Arabidopsis thaliana BRN1, RNA-binding protein BRN1 [Q8LFS6]

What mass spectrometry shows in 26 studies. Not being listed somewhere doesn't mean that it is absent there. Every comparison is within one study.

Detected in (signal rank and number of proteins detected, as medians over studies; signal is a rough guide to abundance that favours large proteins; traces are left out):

• seed [rank 1500 of 7800 (1 study)]
• leaf [rank 1800 of 3200 (3 studies, 270 to 2400)]
• whole plant [rank 2400 of 5400 (4 studies, 1900 to 2800)]
• shoot [rank 2400 of 5200 (4 studies, 1800 to 3100)]
• seedling [rank 2300 of 4900 (7 studies, 1400 to 3500)]
• leaf epidermis [rank 2300 of 3700 (1 study)]
• leaf epidermis (Arabidopsis thaliana with Fusarium graminearum) [rank 2400 of 3600 (1 study)]
• root [rank 3800 of 7600 (3 studies, 2200 to 5500)]

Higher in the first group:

• Cvi-0 vs Col-0, imbibed seeds, polysomal fraction — seeds of Arabidopsis thaliana accession Cvi-0 vs seeds of Arabidopsis thaliana accession Col-0 — 3.6-fold (n=3)

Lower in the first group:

• pNHP2 line vs wild type — leaves of 28-day-old Arabidopsis thaliana plants — 1.6-fold (n=3)
• imbibed (48 h) vs freshly harvested seeds, polysomal fraction — seeds of Arabidopsis thaliana accession Col-0 — 3.9-fold (n=3)
• imbibed (48 h) vs after-ripened seeds, monosomal fraction — seeds of Arabidopsis thaliana accession Cvi-0 — 3.2-fold (n=3)
• 150 mM NaCl for 2 days vs untreated, in Col-0 — seedlings of Arabidopsis thaliana Col-0 — 2.3-fold (n=3)
• nitrogen starvation vs control with nitrogen — Arabidopsis thaliana Col-0 plants — 1.7-fold (n=4)
• carbon starvation vs control with carbon, in atg5 knockout — Arabidopsis thaliana plants — 2.3-fold (n=4)
• carbon starvation vs control with carbon, in atg7 knockout — Arabidopsis thaliana plants — 2.8-fold (n=4)
• nitrogen starvation vs control with nitrogen, in atg7 knockout — Arabidopsis thaliana plants — 1.8-fold (n=4)
• carbon starvation vs control with carbon, in atg8 nine-gene mutant — Arabidopsis thaliana plants — 1.6-fold (n=4)

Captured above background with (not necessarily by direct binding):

• UV crosslinked vs non-crosslinked oligo(dT) capture — oligo(dT) RNA interactome capture pull-downs from leaves of mature Arabidopsis thaliana Col-0 plants — 1600-fold (n=4)
• AtGRP7 RNA-bait pull-down vs empty beads — pull-downs with beads from nucleoplasmic protein extract of Arabidopsis thaliana — 4.9-fold (n=4)
• GFP-AGO1 pull-down vs Col-0 (no GFP) control pull-down, both after 1 h at 37°C — anti-GFP pull-downs from Arabidopsis thaliana seedlings — 8.9-fold (n=4)
• AtGRP7 RNA bait pull-down vs empty beads — AtGRP7 RNA-bait pull-downs from nuclear protein extract of Arabidopsis thaliana seedlings vs empty-bead pull-downs from nuclear protein extract of Arabidopsis thaliana seedlings — quantified only in AtGRP7 RNA bait (n=4)